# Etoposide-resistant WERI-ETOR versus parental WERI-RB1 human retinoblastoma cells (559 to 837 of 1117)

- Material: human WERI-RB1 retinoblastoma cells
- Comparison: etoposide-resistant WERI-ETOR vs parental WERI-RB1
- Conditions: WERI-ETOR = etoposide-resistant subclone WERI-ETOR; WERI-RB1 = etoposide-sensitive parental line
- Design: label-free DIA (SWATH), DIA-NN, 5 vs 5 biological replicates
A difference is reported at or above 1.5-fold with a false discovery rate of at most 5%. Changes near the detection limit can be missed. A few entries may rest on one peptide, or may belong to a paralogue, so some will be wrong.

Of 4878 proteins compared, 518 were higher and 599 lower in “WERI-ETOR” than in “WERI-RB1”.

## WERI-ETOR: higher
- RILP-like protein 1 (RILPL1)  1.8-fold, 5/5 agree, q=0.003
- NACHT, LRR and PYD domains-containing protein 7 (NLRP7/NLRP2)  1.8-fold, 5/5 agree, q=0.02
- 3-phosphoinositide-dependent protein kinase 1 (PDPK1)  1.8-fold, 5/5 agree, q=0.03
- ATPase GET3 (GET3)  1.8-fold, 5/5 agree, q=0.0002
- Ubiquinol-cytochrome c reductase complex assembly factor 1 (UQCC1)  1.8-fold, 5/5 agree, q=0.004
- Protein transport protein Sec24C (SEC24C)  1.8-fold, 5/5 agree, q=0.0002
- Leucine zipper transcription factor-like protein 1 (LZTFL1)  1.8-fold, 5/5 agree, q=0.0007
- Hydroxyacylglutathione hydrolase, mitochondrial (HAGH)  1.8-fold, 5/5 agree, q=0.006
- Nicotinate phosphoribosyltransferase (NAPRT)  1.8-fold, 5/5 agree, q=0.0001
- Aspartate aminotransferase, cytoplasmic (GOT1)  1.8-fold, 5/5 agree, q=0.0007
- Heat shock 70 kDa protein 12B (HSPA12B/HSPA12A)  1.8-fold, 5/5 agree, q=0.0009
- NPC intracellular cholesterol transporter 2 (NPC2)  1.8-fold, 5/5 agree, q=0.0005
- Ras-related protein Rab-6B (RAB6B/RAB6A)  1.8-fold, 5/5 agree, q=0.02
- Transmembrane protein 106B (TMEM106B)  1.8-fold, 5/5 agree, q=0.04
- Mammalian ependymin-related protein 1 (EPDR1)  1.8-fold, 5/5 agree, q=0.03
- Kynurenine--oxoglutarate transaminase 1 (KYAT1)  1.8-fold, 5/5 agree, q=0.03
- Selenocysteine-specific elongation factor (EEFSEC)  1.8-fold, 5/5 agree, q=0.01
- Adenylosuccinate lyase (ADSL)  1.8-fold, 5/5 agree, q=0.002
- Vacuolar protein-sorting-associated protein 25 (VPS25)  1.8-fold, 5/5 agree, q=0.001
- Phosphopantothenoylcysteine decarboxylase (PPCDC)  1.8-fold, 5/5 agree, q=0.01
- Nischarin (NISCH)  1.8-fold, 5/5 agree, q=0.0002
- Alpha-1,3/1,6-mannosyltransferase ALG2 (ALG2)  1.8-fold, 5/5 agree, q=0.03
- Sec1 family domain-containing protein 1 (SCFD1)  1.8-fold, 5/5 agree, q=0.001
- Protein phosphatase 1F (PPM1F)  1.8-fold, 5/5 agree, q=0.006
- DNA-directed RNA polymerase, mitochondrial (POLRMT)  1.8-fold, 5/5 agree, q=0.04
- Mitochondrial import inner membrane translocase subunit Tim13 (TIMM13)  1.8-fold, 5/5 agree, q=0.005
- Nondiscriminating glutamyl-tRNA synthetase EARS2, mitochondrial (EARS2)  1.8-fold, 5/5 agree, q=0.02
- Glutaryl-CoA dehydrogenase, mitochondrial (GCDH)  1.8-fold, 5/5 agree, q=0.002
- Protein disulfide isomerase CRELD2 (CRELD2)  1.8-fold, 5/5 agree, q=0.04
- Methyltransferase HEMK2 (HEMK2)  1.8-fold, 5/5 agree, q=0.0005
- Diphosphomevalonate decarboxylase (MVD)  1.8-fold, 5/5 agree, q=0.01
- LYR motif-containing protein 4 (LYRM4)  1.8-fold, 5/5 agree, q=0.03
- Beta-enolase (ENO3)  1.8-fold, 5/5 agree, q=0.0004
- AN1-type zinc finger protein 1 (ZFAND1)  1.8-fold, 5/5 agree, q=0.02
- Cytosolic Fe-S cluster assembly factor NUBP1 (NUBP1)  1.8-fold, 5/5 agree, q=0.005
- Cytosol aminopeptidase (LAP3)  1.8-fold, 5/5 agree, q=0.0003
- Malectin (MLEC)  1.8-fold, 5/5 agree, q=0.04
- Ras-related protein Rab-31 (RAB31/RAB22A)  1.8-fold, 5/5 agree, q=0.01
- UDP-glucose:glycoprotein glucosyltransferase 2 (UGGT2/UGGT1)  1.8-fold, 5/5 agree, q=0.0008
- tRNA N(3)-cytidine methyltransferase METTL2B (METTL2B)  1.8-fold, 5/5 agree, q=0.04
- m7GpppX diphosphatase (DCPS)  1.7-fold, 5/5 agree, q=0.002
- Glutathione S-transferase kappa 1 (GSTK1)  1.7-fold, 5/5 agree, q=0.004
- Protein disulfide-isomerase A6 (PDIA6)  1.7-fold, 5/5 agree, q=0.0005
- Methylosome protein WDR77 (WDR77)  1.7-fold, 5/5 agree, q=0.0008
- Heat shock 70 kDa protein 12A (HSPA12A)  1.7-fold, 5/5 agree, q=0.001
- Oxysterol-binding protein 1 (OSBP)  1.7-fold, 5/5 agree, q=0.0003
- Alpha-parvin (PARVA)  1.7-fold, 5/5 agree, q=0.05
- Leukotriene A-4 hydrolase (LTA4H)  1.7-fold, 5/5 agree, q=0.0001
- 1-phosphatidylinositol 4,5-bisphosphate phosphodiesterase eta-1 (PLCH1)  1.7-fold, 5/5 agree, q=0.01
- Protein canopy homolog 4 (CNPY4)  1.7-fold, 5/5 agree, q=0.04
- AMP deaminase 3 (AMPD3)  1.7-fold, 5/5 agree, q=0.01
- Golgi-associated PDZ and coiled-coil motif-containing protein (GOPC)  1.7-fold, 5/5 agree, q=0.008
- Monofunctional C1-tetrahydrofolate synthase, mitochondrial (MTHFD1L)  1.7-fold, 5/5 agree, q=0.0001
- Nucleoplasmin-3 (NPM3)  1.7-fold, 5/5 agree, q=0.002
- Prostaglandin E synthase 2 (PTGES2)  1.7-fold, 5/5 agree, q=0.04
- Pterin-4-alpha-carbinolamine dehydratase 2 (PCBD2)  1.7-fold, 5/5 agree, q=0.002
- DNA repair endonuclease XPF (ERCC4)  1.7-fold, 5/5 agree, q=0.02
- Mitochondrial import inner membrane translocase subunit TIM44 (TIMM44)  1.7-fold, 5/5 agree, q=0.01
- Protein FAM3C (FAM3C)  1.7-fold, 5/5 agree, q=0.0005
- Leucine--tRNA ligase, cytoplasmic (LARS1)  1.7-fold, 5/5 agree, q=0.0003
- Protein MEMO1 (MEMO1)  1.7-fold, 5/5 agree, q=0.005
- DNA-directed RNA polymerase III subunit RPC4 (POLR3D)  1.7-fold, 5/5 agree, q=0.005
- Glycine--tRNA ligase (GARS1)  1.7-fold, 5/5 agree, q=0.01
- 6-phosphogluconolactonase (PGLS)  1.7-fold, 5/5 agree, q=0.0005
- ATP synthase mitochondrial F1 complex assembly factor 1 (ATPAF1)  1.7-fold, 5/5 agree, q=0.05
- rRNA methyltransferase 3, mitochondrial (MRM3)  1.7-fold, 5/5 agree, q=0.002
- Mannose-1-phosphate guanylyltransferase regulatory subunit alpha (GMPPA)  1.7-fold, 5/5 agree, q=0.009
- Peptidyl-tRNA hydrolase (PTRH1)  1.7-fold, 5/5 agree, q=0.05
- Aspartate aminotransferase, mitochondrial (GOT2)  1.7-fold, 5/5 agree, q=0.001
- ADP-ribosylation factor 5 (ARF5)  1.7-fold, 5/5 agree, q=0.009
- CDGSH iron-sulfur domain-containing protein 1 (CISD1)  1.7-fold, 5/5 agree, q=0.003
- Protein IMPACT (IMPACT)  1.7-fold, 5/5 agree, q=0.03
- Protein HGH1 homolog (HGH1)  1.7-fold, 5/5 agree, q=0.0005
- Endoribonuclease Dicer (DICER1)  1.7-fold, 5/5 agree, q=0.003
- Activated RNA polymerase II transcriptional coactivator p15 (SUB1)  1.7-fold, 5/5 agree, q=0.001
- Caskin-1 (CASKIN1/CASKIN2)  1.7-fold, 5/5 agree, q=0.05
- Lipid droplet assembly factor 1 (LDAF1)  1.7-fold, 5/5 agree, q=0.007
- Lon protease homolog, mitochondrial (LONP1)  1.7-fold, 4/5 agree, q=0.05
- Golgi-resident adenosine 3',5'-bisphosphate 3'-phosphatase (BPNT2)  1.7-fold, 5/5 agree, q=0.02
- Cytosolic Fe-S cluster assembly factor NUBP2 (NUBP2)  1.7-fold, 5/5 agree, q=0.002
- Ubiquitin carboxyl-terminal hydrolase 15 (USP15)  1.7-fold, 5/5 agree, q=0.008
- SEC14-like protein 2 (SEC14L2)  1.7-fold, 5/5 agree, q=0.04
- Transmembrane and coiled-coil domains protein 2 (TMCC2)  1.7-fold, 5/5 agree, q=0.002
- Regulator of microtubule dynamics protein 1 (RMDN1)  1.7-fold, 5/5 agree, q=0.005
- Zinc finger protein-like 1 (ZFPL1)  1.7-fold, 5/5 agree, q=0.003
- Glycogen phosphorylase, liver form (PYGL/PYGB/PYGM)  1.7-fold, 5/5 agree, q=0.0005
- Conserved oligomeric Golgi complex subunit 4 (COG4)  1.7-fold, 5/5 agree, q=0.006
- Inosine-5'-monophosphate dehydrogenase 2 (IMPDH2)  1.7-fold, 5/5 agree, q=0.001
- Heme-binding protein 2 (HEBP2)  1.7-fold, 5/5 agree, q=0.01
- Ubiquitin-like modifier-activating enzyme ATG7 (ATG7)  1.7-fold, 5/5 agree, q=0.04
- Lysosomal alpha-mannosidase (MAN2B1)  1.7-fold, 5/5 agree, q=0.007
- Peroxisomal membrane protein PEX14 (PEX14)  1.7-fold, 5/5 agree, q=0.007
- L-lactate dehydrogenase A chain (LDHA)  1.7-fold, 5/5 agree, q=0.003
- N-acetylglucosamine-6-phosphate deacetylase (AMDHD2)  1.7-fold, 5/5 agree, q=0.0008
- Ribosome biogenesis protein NSA2 homolog (NSA2)  1.7-fold, 5/5 agree, q=0.02
- Tetraspanin-13 (TSPAN13)  1.7-fold, 5/5 agree, q=0.02
- Aspartate--tRNA ligase, mitochondrial (DARS2)  1.7-fold, 5/5 agree, q=0.001
- Synaptobrevin homolog YKT6 (YKT6)  1.7-fold, 5/5 agree, q=0.02
- Ubiquitin carboxyl-terminal hydrolase 7 (USP7)  1.7-fold, 5/5 agree, q=0.004
- Osteopetrosis-associated transmembrane protein 1 (OSTM1)  1.7-fold, 5/5 agree, q=0.004
- Vacuolar protein sorting-associated protein 26A (VPS26A)  1.7-fold, 5/5 agree, q=0.008
- Grancalcin (GCA)  1.7-fold, 5/5 agree, q=0.02
- 5'-AMP-activated protein kinase subunit gamma-1 (PRKAG1)  1.7-fold, 5/5 agree, q=0.002
- Cilia- and flagella-associated protein 36 (CFAP36)  1.7-fold, 5/5 agree, q=0.03
- Small ribosomal subunit protein bS6m (MRPS6)  1.6-fold, 5/5 agree, q=0.009
- Serine/threonine-protein kinase Nek7 (NEK7)  1.6-fold, 5/5 agree, q=0.003
- Bis(5'-nucleosyl)-tetraphosphatase [asymmetrical] (NUDT2)  1.6-fold, 5/5 agree, q=0.03
- Sorting nexin-1 (SNX1)  1.6-fold, 5/5 agree, q=0.001
- Alpha-enolase (ENO1)  1.6-fold, 5/5 agree, q=0.004
- GTPase Era, mitochondrial (ERAL1)  1.6-fold, 5/5 agree, q=0.003
- AP-1 complex subunit gamma-1 (AP1G1)  1.6-fold, 5/5 agree, q=0.01
- TATA element modulatory factor (TMF1)  1.6-fold, 5/5 agree, q=0.04
- Putative peptidyl-tRNA hydrolase PTRHD1 (PTRHD1)  1.6-fold, 5/5 agree, q=0.001
- Dynein axonemal assembly factor 5 (DNAAF5)  1.6-fold, 5/5 agree, q=0.04
- Ribosome-binding protein 1 (RRBP1)  1.6-fold, 5/5 agree, q=0.005
- Heat shock protein 75 kDa, mitochondrial (TRAP1)  1.6-fold, 5/5 agree, q=0.002
- N(G),N(G)-dimethylarginine dimethylaminohydrolase 1 (DDAH1)  1.6-fold, 5/5 agree, q=0.0003
- Plastin-3 (PLS3)  1.6-fold, 5/5 agree, q=0.008
- COMM domain-containing protein 5 (COMMD5)  1.6-fold, 5/5 agree, q=0.03
- Adenylate kinase 2, mitochondrial (AK2)  1.6-fold, 5/5 agree, q=0.0007
- Annexin A7 (ANXA7)  1.6-fold, 5/5 agree, q=0.01
- Triokinase/FMN cyclase (TKFC)  1.6-fold, 5/5 agree, q=0.003
- 28S rRNA (cytosine-C(5))-methyltransferase (NSUN5)  1.6-fold, 5/5 agree, q=0.04
- Poly(A)-specific ribonuclease PARN (PARN)  1.6-fold, 5/5 agree, q=0.01
- Transmembrane emp24 domain-containing protein 10 (TMED10)  1.6-fold, 5/5 agree, q=0.008
- Isoamyl acetate-hydrolyzing esterase 1 homolog (IAH1)  1.6-fold, 5/5 agree, q=0.001
- Zinc-regulated GTPase metalloprotein activator 1C (ZNG1C/ZNG1B/ZNG1A/…)  1.6-fold, 5/5 agree, q=0.03
- UPF0488 protein C8orf33 (C8orf33)  1.6-fold, 5/5 agree, q=0.0007
- Nuclear migration protein nudC (NUDC)  1.6-fold, 5/5 agree, q=0.0007
- Hydroxysteroid dehydrogenase-like protein 2 (HSDL2)  1.6-fold, 5/5 agree, q=0.004
- Ubiquitin-like protein 4A (UBL4A)  1.6-fold, 5/5 agree, q=0.001
- Protein transport protein Sec23B (SEC23B)  1.6-fold, 5/5 agree, q=0.005
- Ras GTPase-activating-like protein IQGAP1 (IQGAP1)  1.6-fold, 5/5 agree, q=0.003
- Diablo IAP-binding mitochondrial protein (DIABLO)  1.6-fold, 5/5 agree, q=0.005
- Zinc finger CCCH domain-containing protein 7A (ZC3H7A)  1.6-fold, 5/5 agree, q=0.03
- Dyslexia-associated protein KIAA0319-like protein (KIAA0319L)  1.6-fold, 5/5 agree, q=0.04
- Serine hydroxymethyltransferase, mitochondrial (SHMT2)  1.6-fold, 4/5 agree, q=0.03
- ATP-dependent RNA helicase DDX24 (DDX24)  1.6-fold, 5/5 agree, q=0.002
- Protein O-glucosyltransferase 1 (POGLUT1)  1.6-fold, 5/5 agree, q=0.03
- Ribosome biogenesis protein BRX1 homolog (BRIX1)  1.6-fold, 5/5 agree, q=0.04

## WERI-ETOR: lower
- Transcription factor Dp family member 3 (TFDP3)  2-fold, 3/3 agree, q=0.02
- RNA-binding protein 26 (RBM26)  2-fold, 5/5 agree, q=0.0002
- Thioredoxin reductase 2, mitochondrial (TXNRD2/TXNRD1)  2-fold, 5/5 agree, q=0.01
- Cyclin-dependent kinase 8 (CDK8/CDK19)  2-fold, 5/5 agree, q=0.006
- GTP-binding protein RAD (RRAD)  2-fold, 5/5 agree, q=0.002
- Rap1 GTPase-GDP dissociation stimulator 1 (RAP1GDS1)  2-fold, 5/5 agree, q=0.007
- Inner centromere protein (INCENP)  2-fold, 5/5 agree, q=0.0009
- Craniofacial development protein 1 (CFDP1)  2-fold, 5/5 agree, q=0.01
- Kinesin-1 heavy chain (KIF5B)  2-fold, 5/5 agree, q=3e-05
- Death-associated protein 1 (DAP)  2-fold, 5/5 agree, q=0.01
- PHD finger protein 14 (PHF14)  2-fold, 5/5 agree, q=0.0003
- Zinc finger protein 462 (ZNF462)  2-fold, 5/5 agree, q=0.002
- N-acylneuraminate cytidylyltransferase (CMAS)  2-fold, 4/4 agree, q=0.02
- Lysine-specific histone demethylase 2 (KDM1B)  2-fold, 5/5 agree, q=0.03
- Retinol-binding protein 3 (RBP3)  2-fold, 5/5 agree, q=0.003
- Protein FAM107B (FAM107B)  2-fold, 4/4 agree, q=0.05
- Neurogenic differentiation factor 1 (NEUROD1)  2-fold, 5/5 agree, q=0.0007
- Small nuclear ribonucleoprotein-associated proteins B and B' (SNRPB)  2-fold, 5/5 agree, q=0.02
- Nuclear receptor subfamily 2 group F member 6 (NR2F6)  2-fold, 3/3 agree, q=0.01
- G-protein-signaling modulator 1 (GPSM1)  2-fold, 5/5 agree, q=0.0002
- Phosphoribosyltransferase domain-containing protein 1 (PRTFDC1)  1.9-fold, 5/5 agree, q=0.009
- Intraflagellar transport protein 25 homolog (IFT25)  1.9-fold, 5/5 agree, q=0.001
- DDB1- and CUL4-associated factor 7 (DCAF7)  1.9-fold, 5/5 agree, q=0.0002
- Cyclin-dependent kinase 2-associated protein 1 (CDK2AP1)  1.9-fold, 5/5 agree, q=0.003
- Voltage-gated monoatomic cation channel TMEM109 (TMEM109)  1.9-fold, 5/5 agree, q=0.01
- M-phase phosphoprotein 8 (MPHOSPH8)  1.9-fold, 5/5 agree, q=0.0003
- Pre-B-cell leukemia transcription factor 1 (PBX1/PBX2)  1.9-fold, 5/5 agree, q=0.002
- Ras-related protein Rab-3A (RAB3A)  1.9-fold, 5/5 agree, q=0.01
- Signal transducer and activator of transcription 5B (STAT5B/STAT5A)  1.9-fold, 5/5 agree, q=0.0006
- Leucine-rich repeat-containing protein 20 (LRRC20)  1.9-fold, 5/5 agree, q=0.005
- Creatine kinase M-type (CKM)  1.9-fold, 4/4 agree, q=0.01
- Histone-lysine N-methyltransferase SMYD3 (SMYD3)  1.9-fold, 3/3 agree, q=0.02
- Filamin-C (FLNC/FLNB)  1.9-fold, 5/5 agree, q=0.001
- RAC-beta serine/threonine-protein kinase (AKT2/AKT1/AKT3)  1.9-fold, 5/5 agree, q=0.008
- NADH dehydrogenase [ubiquinone] 1 beta subcomplex subunit 4 (NDUFB4)  1.9-fold, 5/5 agree, q=0.0006
- Glutamine synthetase (GLUL)  1.9-fold, 3/3 agree, q=0.04
- Interferon-inducible double-stranded RNA-dependent protein kinase activator A (PRKRA)  1.9-fold, 5/5 agree, q=0.0009
- Disks large-associated protein 5 (DLGAP5)  1.9-fold, 4/5 agree, q=0.02
- High mobility group protein 20A (HMG20A)  1.9-fold, 5/5 agree, q=0.0007
- Protein XRP2 (RP2)  1.9-fold, 5/5 agree, q=0.01
- Filamin A-interacting protein 1-like (FILIP1L)  1.9-fold, 5/5 agree, q=0.02
- Ubiquitin carboxyl-terminal hydrolase 11 (USP11)  1.9-fold, 5/5 agree, q=0.001
- Methionine-R-sulfoxide reductase B2, mitochondrial (MSRB2)  1.9-fold, 5/5 agree, q=0.02
- Dolichyl-diphosphooligosaccharide--protein glycosyltransferase subunit STT3B (STT3B)  1.9-fold, 4/4 agree, q=0.0004
- Integrin beta-1 (ITGB1)  1.9-fold, 5/5 agree, q=0.002
- Kinetochore protein NDC80 homolog (NDC80)  1.9-fold, 5/5 agree, q=0.003
- Chromosome alignment-maintaining phosphoprotein 1 (CHAMP1)  1.9-fold, 5/5 agree, q=0.0002
- Ubiquitin-conjugating enzyme E2 E2 (UBE2E2/UBE2E3/UBE2E1)  1.9-fold, 5/5 agree, q=0.0001
- Presequence protease, mitochondrial (PITRM1)  1.9-fold, 5/5 agree, q=0.002
- Protein THEM6 (THEM6)  1.9-fold, 5/5 agree, q=0.002
- Arginine and glutamate-rich protein 1 (ARGLU1)  1.9-fold, 5/5 agree, q=0.0005
- Myc box-dependent-interacting protein 1 (BIN1)  1.9-fold, 5/5 agree, q=5e-05
- Chloride intracellular channel protein 1 (CLIC1)  1.9-fold, 5/5 agree, q=0.008
- Transcription factor Dp-1 (TFDP1)  1.9-fold, 5/5 agree, q=0.0005
- Trimeric intracellular cation channel type B (TMEM38B)  1.9-fold, 4/4 agree, q=0.003
- Chromatin assembly factor 1 subunit B (CHAF1B)  1.9-fold, 5/5 agree, q=0.0008
- Myocyte-specific enhancer factor 2D (MEF2D)  1.9-fold, 5/5 agree, q=0.002
- Hydroxyacyl-coenzyme A dehydrogenase, mitochondrial (HADH)  1.9-fold, 5/5 agree, q=0.0007
- Rac GTPase-activating protein 1 (RACGAP1)  1.9-fold, 5/5 agree, q=0.0002
- RNA-binding motif protein, X chromosome (RBMX/RBMXL1)  1.9-fold, 5/5 agree, q=0.004
- Sister chromatid cohesion protein PDS5 homolog A (PDS5A)  1.9-fold, 5/5 agree, q=0.0007
- E3 ubiquitin-protein ligase BRE1A (RNF20)  1.9-fold, 5/5 agree, q=0.0005
- PDZ domain-containing protein 11 (PDZD11)  1.9-fold, 5/5 agree, q=0.003
- Transcriptional repressor p66-alpha (GATAD2A)  1.9-fold, 5/5 agree, q=0.0002
- Synaptic vesicle membrane protein VAT-1 homolog (VAT1)  1.9-fold, 5/5 agree, q=0.0007
- Heterogeneous nuclear ribonucleoprotein H3 (HNRNPH3)  1.9-fold, 5/5 agree, q=0.0006
- Metallothionein-1G (MT1G/MT1M/MT1E/…)  1.9-fold, 5/5 agree, q=0.008
- TRPM8 channel-associated factor 1 (TCAF1)  1.9-fold, 4/4 agree, q=0.03
- Protein transport protein Sec24B (SEC24B)  1.8-fold, 5/5 agree, q=0.0006
- Zinc finger protein 281 (ZNF281)  1.8-fold, 5/5 agree, q=0.005
- UPF0690 protein C1orf52 (C1orf52)  1.8-fold, 5/5 agree, q=0.04
- SRSF protein kinase 1 (SRPK1)  1.8-fold, 5/5 agree, q=0.002
- E3 ubiquitin-protein ligase UHRF1 (UHRF1)  1.8-fold, 5/5 agree, q=0.0001
- La-related protein 4B (LARP4B)  1.8-fold, 5/5 agree, q=0.004
- LIM and SH3 domain protein 1 (LASP1)  1.8-fold, 5/5 agree, q=0.02
- Histone PARylation factor 1 (HPF1)  1.8-fold, 5/5 agree, q=0.007
- Splicing factor 45 (RBM17)  1.8-fold, 5/5 agree, q=5e-05
- NADH dehydrogenase [ubiquinone] 1 alpha subcomplex subunit 12 (NDUFA12)  1.8-fold, 5/5 agree, q=0.005
- Nuclear receptor corepressor 2 (NCOR2)  1.8-fold, 5/5 agree, q=0.004
- Sterile alpha motif domain-containing protein 1 (SAMD1)  1.8-fold, 5/5 agree, q=0.003
- Protein NOXP20 (FAM114A1)  1.8-fold, 5/5 agree, q=0.02
- NADH dehydrogenase [ubiquinone] 1 alpha subcomplex subunit 10, mitochondrial (NDUFA10)  1.8-fold, 5/5 agree, q=0.004
- Myristoylated alanine-rich C-kinase substrate (MARCKS)  1.8-fold, 5/5 agree, q=0.02
- Ran-binding protein 6 (RANBP6/IPO5)  1.8-fold, 5/5 agree, q=0.01
- SKA complex subunit 1 (SKA1)  1.8-fold, 5/5 agree, q=0.008
- Cytosolic carboxypeptidase 1 (AGTPBP1)  1.8-fold, 5/5 agree, q=0.04
- Dephospho-CoA kinase domain-containing protein (DCAKD)  1.8-fold, 5/5 agree, q=0.003
- Thioredoxin-like protein 1 (TXNL1)  1.8-fold, 5/5 agree, q=0.0002
- Signal transducing adapter molecule 2 (STAM2/STAM)  1.8-fold, 4/5 agree, q=0.02
- High mobility group protein HMG-I/HMG-Y (HMGA1)  1.8-fold, 5/5 agree, q=0.05
- Transcriptional regulator ATRX (ATRX)  1.8-fold, 5/5 agree, q=0.0006
- Tropomodulin-2 (TMOD2)  1.8-fold, 5/5 agree, q=0.004
- KH domain-containing, RNA-binding, signal transduction-associated protein 1 (KHDRBS1)  1.8-fold, 5/5 agree, q=0.002
- Protein ENL (MLLT1)  1.8-fold, 5/5 agree, q=0.0007
- Deoxyhypusine synthase (DHPS)  1.8-fold, 5/5 agree, q=0.0007
- Cytochrome c oxidase subunit 6B1 (COX6B1)  1.8-fold, 5/5 agree, q=0.002
- Homologous-pairing protein 2 homolog (PSMC3IP)  1.8-fold, 5/5 agree, q=0.01
- Uncharacterized protein C9orf40 (C9orf40)  1.8-fold, 5/5 agree, q=0.01
- E3 ubiquitin-protein ligase UHRF2 (UHRF2/UHRF1)  1.8-fold, 5/5 agree, q=0.002
- Inactive dipeptidyl peptidase 10 (DPP10)  1.8-fold, 5/5 agree, q=0.04
- E3 ubiquitin-protein ligase BRE1B (RNF40)  1.8-fold, 5/5 agree, q=0.0002
- Complexin-2 (CPLX2)  1.8-fold, 5/5 agree, q=0.04
- Double-stranded RNA-binding protein Staufen homolog 2 (STAU2)  1.8-fold, 5/5 agree, q=0.001
- Ubiquitin-conjugating enzyme E2 A (UBE2A)  1.8-fold, 5/5 agree, q=0.002
- Transcription and mRNA export factor ENY2 (ENY2)  1.8-fold, 5/5 agree, q=0.007
- Double-stranded RNA-binding protein Staufen homolog 1 (STAU1)  1.8-fold, 5/5 agree, q=0.003
- Lipid droplet-regulating VLDL assembly factor AUP1 (AUP1)  1.8-fold, 5/5 agree, q=0.02
- Ras-specific guanine nucleotide-releasing factor RalGPS2 (RALGPS2)  1.8-fold, 5/5 agree, q=0.005
- Bcl2-associated agonist of cell death (BAD)  1.8-fold, 5/5 agree, q=0.01
- SWI/SNF-related matrix-associated actin-dependent regulator of chromatin subfamily D member 2 (SMARCD2)  1.8-fold, 4/4 agree, q=0.008
- N-alpha-acetyltransferase 40 (NAA40)  1.8-fold, 4/4 agree, q=0.05
- Protein phosphatase 1H (PPM1H)  1.8-fold, 5/5 agree, q=0.02
- PC4 and SFRS1-interacting protein (PSIP1)  1.8-fold, 5/5 agree, q=0.006
- Perilipin-3 (PLIN3)  1.8-fold, 5/5 agree, q=0.007
- Phosphopentomutase (PGM2)  1.8-fold, 5/5 agree, q=0.0005
- Histone-lysine N-methyltransferase EHMT1 (EHMT1)  1.8-fold, 5/5 agree, q=0.002
- Heterochromatin protein 1-binding protein 3 (HP1BP3)  1.8-fold, 5/5 agree, q=0.001
- Histone-lysine N-methyltransferase 2D (KMT2D)  1.8-fold, 4/4 agree, q=0.03
- A-kinase anchor protein 1, mitochondrial (AKAP1)  1.7-fold, 5/5 agree, q=0.03
- YEATS domain-containing protein 4 (YEATS4)  1.7-fold, 5/5 agree, q=0.02
- Protein ELYS (AHCTF1)  1.7-fold, 5/5 agree, q=0.009
- Ras GTPase-activating protein-binding protein 2 (G3BP2)  1.7-fold, 5/5 agree, q=0.002
- Transcription elongation factor A protein-like 3 (TCEAL3)  1.7-fold, 5/5 agree, q=0.02
- BTB/POZ domain-containing protein KCTD5 (KCTD5)  1.7-fold, 3/3 agree, q=0.03
- Histone-lysine N-methyltransferase EHMT2 (EHMT2)  1.7-fold, 5/5 agree, q=0.002
- Importin subunit alpha-8 (KPNA7)  1.7-fold, 4/4 agree, q=0.008
- Signal transducing adapter molecule 1 (STAM)  1.7-fold, 5/5 agree, q=0.007
- Nuclear pore membrane glycoprotein 210 (NUP210)  1.7-fold, 5/5 agree, q=0.002
- Protein regulator of cytokinesis 1 (PRC1)  1.7-fold, 5/5 agree, q=0.02
- tRNA 2'-phosphotransferase 1 (TRPT1)  1.7-fold, 5/5 agree, q=0.03
- Saccharopine dehydrogenase-like oxidoreductase (SCCPDH)  1.7-fold, 5/5 agree, q=0.0005
- NADH dehydrogenase [ubiquinone] 1 beta subcomplex subunit 8, mitochondrial (NDUFB8)  1.7-fold, 5/5 agree, q=0.002
- Disks large-associated protein 4 (DLGAP4)  1.7-fold, 5/5 agree, q=0.02
- Legumain (LGMN)  1.7-fold, 5/5 agree, q=0.02
- SWI/SNF-related matrix-associated actin-dependent regulator of chromatin subfamily A member 5 (SMARCA5/SMARCA1)  1.7-fold, 5/5 agree, q=0.0007
- Kinesin heavy chain isoform 5A (KIF5A/KIF5C/KIF5B)  1.7-fold, 5/5 agree, q=8e-05
- Heterogeneous nuclear ribonucleoprotein U-like protein 2 (HNRNPUL2)  1.7-fold, 5/5 agree, q=0.001
- Protein phosphatase 1E (PPM1E)  1.7-fold, 5/5 agree, q=0.01
- Neuron-specific calcium-binding protein hippocalcin (HPCA)  1.7-fold, 5/5 agree, q=0.005